# Tmed10 (Transmembrane emp24 domain-containing protein 10) in Mesocricetus auratus

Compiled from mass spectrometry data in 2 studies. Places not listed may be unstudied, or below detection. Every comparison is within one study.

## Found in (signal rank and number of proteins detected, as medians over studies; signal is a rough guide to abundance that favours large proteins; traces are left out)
* BHK-21 cells: #700 of 7000 (1 study)
* inferior colliculus: #1400 of 5000 (1 study)

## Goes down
* 4 °C cold exposure vs 37 °C, in hamster BHK-21 fibroblast cells: 1.4x (n=4)